# FPR3 N-formyl peptide receptor 3 in Homo sapiens [P25089]

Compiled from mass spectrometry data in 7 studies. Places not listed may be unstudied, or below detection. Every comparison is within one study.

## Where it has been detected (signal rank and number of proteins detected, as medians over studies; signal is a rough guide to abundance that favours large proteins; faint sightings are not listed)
• thoracic aorta [no. 2100 of 6800 (1 study)]
• monocyte-derived macrophages [no. 2800 of 5000 (2 studies, 2300 to 3300)]
• ovarian tumor [no. 4300 of 8900 (1 study)]

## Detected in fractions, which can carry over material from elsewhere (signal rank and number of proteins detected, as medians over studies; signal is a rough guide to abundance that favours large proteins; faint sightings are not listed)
• AGS cells, extracellular vesicles [no. 33 of 1400 (1 study)]
• AGS cells, extracellular vesicles (Homo sapiens with Helicobacter pylori) [no. 51 of 1600 (1 study)]

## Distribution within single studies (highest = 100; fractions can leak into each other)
• Kupffer cells 100

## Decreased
• iPSC 201B7 vs parental dermal fibroblasts, in human induced pluripotent stem cells 201B7 vs human dermal fibroblasts HDF1388 in culture: quantified only in Fibroblasts (n=3)
• M1 polarization (LPS + IFN-gamma) vs M2 polarization (IL-4 + IL-13), in in vitro polarized macrophages derived from blood monocytes of healthy donors: 3.5-fold (n=3)